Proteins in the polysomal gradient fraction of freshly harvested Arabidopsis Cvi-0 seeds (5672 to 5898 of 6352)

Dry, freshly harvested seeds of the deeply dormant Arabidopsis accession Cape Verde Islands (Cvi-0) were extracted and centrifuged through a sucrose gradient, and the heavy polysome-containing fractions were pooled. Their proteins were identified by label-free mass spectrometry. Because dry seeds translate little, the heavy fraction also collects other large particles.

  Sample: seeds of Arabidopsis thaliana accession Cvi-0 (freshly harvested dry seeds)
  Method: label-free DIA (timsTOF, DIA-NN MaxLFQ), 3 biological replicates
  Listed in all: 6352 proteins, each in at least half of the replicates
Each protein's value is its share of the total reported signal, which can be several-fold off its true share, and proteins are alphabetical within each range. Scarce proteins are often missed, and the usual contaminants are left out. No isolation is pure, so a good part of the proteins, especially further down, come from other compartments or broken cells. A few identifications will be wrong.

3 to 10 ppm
AT3g15940/MVC8_7 (1g52420); OPC-6:CoA ligase (4CLL4); Aspartic proteinase 39 (A39); AT3g02480/F16B3_11 (ABR); Transcriptional adapter ADA2a (ADA2A); Amidase 1 (AMI1); Probable anion transporter 5 (ANTR5); Ubiquinol oxidase 2, mitochondrial (AOX2); Aminopeptidase P2 (APP2); Pumilio homolog 6, chloroplastic (APUM6); Dynamin-like protein ARC5 (ARC5); Anthranilate synthase beta subunit 1, chloroplastic (ASB1); Pentatricopeptide repeat-containing protein At1g02370, mitochondrial (At1g02370); Putative storage protein (AT1G08040.1); At1g09520/F14J9_18 (At1g09520); Protein SDA1 (At1g13160); B-block binding subunit of TFIIIC (At1g17450); F21J9.27 (At1g24610); At1g50570 (At1g50570); Ubiquitin-conjugating enzyme family protein (At1g51730); T22H22.11 protein (At1g54680); DNA-binding bromodomain-containing protein (At1g58025); AT1G67850 protein (AT1G67850.1); Probable 3-hydroxyisobutyrate dehydrogenase-like 3, mitochondrial (At1g71180); F-actin-capping protein subunit beta (At1g71790); Cytosolic IMP-GMP specific 5-nucleotidase, putative (At1g75210); NADH dehydrogenase [ubiquinone] 1 beta subcomplex subunit 7 (At2g02050); At2g16405 (At2g16405); Alpha/beta-Hydrolases superfamily protein (At2g18360).
Thioredoxin domain-containing protein 9 homolog (At2g18990); Uricase (At2g26230); peptidylprolyl isomerase (At2g30695); Gamma-secretase subunit APH1-like (At2g31440); Catalytic/ hydrolase (At2g35440); Uncharacterized protein At2g39795, mitochondrial (At2g39795); At2g45180 (At2g45180); Probable receptor-like protein kinase At2g47060 (At2g47060); Alpha/beta-Hydrolases superfamily protein (At3g03230); At3g05940 (At3g05940); Ankyrin repeat family protein (At3g09890); Expp1 protein (At3g11800); Cleavage and polyadenylation specificity factor (CPSF) A subunit protein (At3g11960); Defective in cullin neddylation protein (At3g12760); 2-C-methyl-D-erythritol 4-phosphate cytidylyltransferase (At3g13410); AT3G18790 protein (At3g18790); Spindle assembly abnormal protein (At3g22520); AT3g23600/MDB19_9 (At3g23600); At3g26990 (At3g26990); Transmembrane protein, putative (DUF1216) (At3g28790); Mediator of RNA polymerase II transcription subunit-like protein, putative (DUF1216) (At3g28980); DNA-directed RNA polymerase III subunit RPC3 (At3g49000); Probable fructokinase-4 (At3g59480); Uncharacterized protein (At3g59490); NPL4-like protein 1 (At3g63000); DNA topoisomerase 4 subunit B (DUF810) (At4g11670); Uncharacterized protein At4g14342 (At4g14342); RING-type E3 ubiquitin transferase (At4g21700); Alpha/beta-Hydrolases superfamily protein (At4g25770).
DNA topoisomerase (At4g31210); Chaperone DnaJ-domain superfamily protein (At4g37480); DNAJ heat shock family protein (At5g01390); AT5g03660/F17C15_80 (At5g03660); At5g11330 (At5g11330); AT5g19430/F7K24_180 (At5g12310); At5g14550 (At5g14550); U3 small nucleolar ribonucleoprotein protein IMP3 (At5g15750); Curculin-like (Mannose-binding) lectin family protein (At5g18470); DNA ligase (DUF630 and DUF632) (At5g25590); At5g26610 (At5g26610); Probable transcription factor At5g28040 (At5g28040); Adenylate kinase 5, chloroplastic (At5g35170); Putative ion channel POLLUX-like 2 (At5g43745); Berberine bridge enzyme-like 27 (At5g44410); AT5g49210/K21P3_8 (At5g49210); SIN-like family protein (At5g49530); Probable sphingolipid transporter spinster homolog 1 (At5g65687); GTPase ERA-like, chloroplastic (At5g66470); ATG8-interacting protein 2 (ATI2); Polynucleotidyl transferase, ribonuclease H-like superfamily protein (ATRM2); Protein CHROMATIN REMODELING 20 (ATRX); Serine/threonine protein phosphatase 2A 57 kDa regulatory subunit B' alpha isoform (B'ALPHA); Serine/threonine protein phosphatase 2A 59 kDa regulatory subunit B' gamma isoform (B'GAMMA/B'ZETA); Anthocyanidin reductase (BAN); AT5g04480/T32M21_80 (BUP); Calcineurin B-like protein 3 (CBL3); E3 ubiquitin-protein ligase CHIP (CHIP); Magnesium-chelatase subunit ChlD, chloroplastic (CHLD).
Protein CHROMATIN REMODELING 5 (CHR5); Casein kinase II subunit alpha-4, chloroplastic (CKA4); Casein kinase 1-like protein 2 (CKL2); Probable calcium-binding protein CML27 (CML27); Cytochrome c oxidase assembly protein COX11, mitochondrial (COX11); Calcium-dependent protein kinase 11 (CPK11); Calcium-dependent protein kinase 28 (CPK28); Cysteine-rich receptor-like protein kinase 10 (CRK10); Probable xyloglucan glycosyltransferase 6 (CSLC6); Cleavage stimulation factor subunit 50 (CSTF50); Carboxyl-terminal-processing peptidase 2, chloroplastic (CTPA2); CW7 (CW7); Cyclin-T1-4 (CYCT1-4/CYCT1-5); Cytochrome P450 705A5 (CYP705A5); Cytochrome P450 71B20 (CYP71B20/CYP71B19); 3-epi-6-deoxocathasterone 23-monooxygenase CYP90C1 (CYP90C1); Serine/threonine-protein kinase D6PKL1 (D6PKL1); Diacylglycerol kinase 5 (DGK5); Protein DUF642 L-GALACTONO-1,4-LACTONE-RESPONSIVE GENE 2 (DGR2); Dynamin (DL4805W); Phragmoplastin DRP1B (DRP1B); Protein DETOXIFICATION 45, chloroplastic (DTX45); WD repeat-containing protein DWA2 (DWA2); Protein kinase superfamily protein (DYRKP-2B); PX domain-containing protein EREL1 (EREL1); Protein CHROMATIN REMODELING 19 (ETL1); Exocyst subunit Exo70 family protein (EXO70E1); At3g11420 (F24K9.9); ARM repeat superfamily protein (F4F15.90).
Tetratricopeptide repeat (TPR)-like superfamily protein (F4P12_260); At1g52420 (F6D8.36); RING/FYVE/PHD-type zinc finger family protein (F7K15_80); Ferritin-1, chloroplastic (FER1); FIP1[V]-like protein (FIPS5); Peptidyl-prolyl cis-trans isomerase FKBP65 (FKBP65); UDP-glucuronate 4-epimerase 5 (GAE5); Germin-like protein subfamily 2 member 3 (GLP8); Phospholipid hydroperoxide glutathione peroxidase 1, chloroplastic (GPX1); Monothiol glutaredoxin-S12, chloroplastic (GRXS12); Glutathione S-transferase L2, chloroplastic (GSTL2); Putative UDP-glucuronate:xylan alpha-glucuronosyltransferase 3 (GUX3); Uroporphyrinogen decarboxylase 1, chloroplastic (HEME1); Small RNA 2'-O-methyltransferase (HEN1); E3 ubiquitin-protein ligase BRE1-like 1 (HUB1); Protein HUA2-LIKE 3 (HULK3); Isoprenylcysteine alpha-carbonyl methylesterase ICME (ICME); Isochorismate synthase 1, chloroplastic (ICS1); 3-isopropylmalate dehydrogenase 2, chloroplastic (IMDH2); Isoamylase 3, chloroplastic (ISA3); Probable inactive lysine-specific demethylase JMJ19 (JMJ19); Ent-kaurenoic acid oxidase 1 (KAO1); Protein phosphatase 2C 70 (KAPP); 3-ketoacyl-CoA synthase 5 (KCS5); K(+) efflux antiporter 4 (KEA4); 3-methyl-2-oxobutanoate hydroxymethyltransferase 1, mitochondrial (KPHMT1); ATP-dependent DNA helicase 2 subunit KU70 (KU70); Chlorophyll a-b binding protein CP29.1, chloroplastic (LHCB4.1); Leucine-rich repeat extensin-like protein 3 (LRX3).
Mannan endo-1,4-beta-mannosidase 2 (MAN2); Mannan endo-1,4-beta-mannosidase 5 (MAN5); Calcium uniporter protein 2, mitochondrial (MCU2); Tetratricopeptide repeat (TPR)-containing protein (MDC12.17); P-loop containing nucleoside triphosphate hydrolases superfamily protein (MEE13.8); PIN domain-like family protein (MEE21); ARM repeat superfamily protein (MEE50); Membrin-12 (MEMB12); Maltose excess protein 1, chloroplastic (MEX1); glucan endo-1,3-beta-D-glucosidase (MJB21.9); MLO-like protein 1 (MLO1); AT5g59210/mnc17_100 (MNC17.12); Alpha-mannosidase I MNS5 (MNS5); Emb|CAB71880.1 (MNU2); Uncharacterized protein At5g16380 (MQK4.11); At5g55530 (MTE17.25); At1g62120 (MTERF32); Acid phosphatase (MWD22.21); non-specific serine/threonine protein kinase (MYH9.10); N-terminal acetyltransferase B complex catalytic subunit NAA20 (NAA20); Nicotinamide adenine dinucleotide transporter 1, chloroplastic (NDT1); Protein NEN2 (NEN2); Ferredoxin--nitrite reductase, chloroplastic (NIR1); Protein OBERON 4 (OBE4); Hyperosmolality-gated Ca2+ permeable channel 1.8 (OSCA1.8); Probable serine/threonine-protein kinase PBL19 (PBL19); PWWP domain-containing protein 1 (PDP1); Elicitor peptide 4 (PEP4); Peroxidase 19 (PER19).
Peroxisome biogenesis protein 7 (PEX7); Phosphatidylinositol 4-kinase beta 1 (PI4KB1); PIM1; Plastidal glycolate/glycerate translocator 1, chloroplastic (PLGG1); Thioredoxin domain-containing protein PLP3B (PLP3B); Pectinesterase/pectinesterase inhibitor 18 (PME18); Polyribonucleotide nucleotidyltransferase 1, chloroplastic (PNP1); DNA polymerase delta catalytic subunit (POLD1); Protochlorophyllide reductase B, chloroplastic (PORB); Protein PSK SIMULATOR 3 (PSI3); U-box domain-containing protein 41 (PUB41); Probable ubiquitin receptor RAD23a (RAD23A); Transcription initiation factor IIF subunit alpha (RAP74); RNA-binding motif protein 25 (RBM25); Protein RDM16 (RDM16); Ferredoxin--NADP reductase, root isozyme 1, chloroplastic (RFNR1); DEAD-box ATP-dependent RNA helicase 51 (RH51); Probable ribose-5-phosphate isomerase 2 (RPI2); Ribosomal RNA-processing protein 42 (RRP42); Serine/arginine-rich splicing factor RS40 (RS40/RS41); Protein SABRE (SAB); At1g71190 (SAG18); Subtilisin-like protease SBT1.5 (SBT1.5); Subtilisin-like protease SBT2.4 (SBT2.4); Serine carboxypeptidase-like 11 (SCPL11); Serine carboxypeptidase 24 (SCPL24); Protein SIEVE ELEMENT OCCLUSION B (SEOB); Somatic embryogenesis receptor kinase 1 (SERK1/BAK1); F-box protein SKIP5 (SKIP5).
Phox (PX) domain-containing protein (SNX3); SWR1-complex protein 4 (SWC4); Cysteine--tRNA ligase, chloroplastic/mitochondrial (SYCO); Endonuclease or glycosyl hydrolase (T17J13.160); Tetraspanin-2 (TET2); Mitochondrial import inner membrane translocase subunit TIM23-1 (TIM23-1); TOM1-like protein 3 (TOL3); DNA topoisomerase 1 alpha (TOP1A/TOP1B); Microtubule-associated protein TORTIFOLIA1 (TOR1); Protein TOPLESS (TPL); Protein-tyrosine sulfotransferase (TPST); Thioredoxin H9 (TRX9); Triphosphate tunnel metalloenzyme 3 (TTM3); UDP-glycosyltransferase 76F2 (UGT76F2); E3 ubiquitin-protein ligase UPL7 (UPL7); Probable NOT transcription complex subunit VIP2 (VIP2); Vacuolar protein sorting-associated protein 60.2 (VPS60-2); Ribosome biogenesis protein WDR12 homolog (WDR12); Myosin-14 (XI-H); Xyloglucan endotransglucosylase/hydrolase protein 4 (XTH4); Xyloglucan 6-xylosyltransferase 1 (XXT1); Xyloglucan 6-xylosyltransferase 4 (XXT4); Endoribonuclease YBEY, chloroplastic (YBEY); Protein ZINC INDUCED FACILITATOR-LIKE 1 (ZIFL1).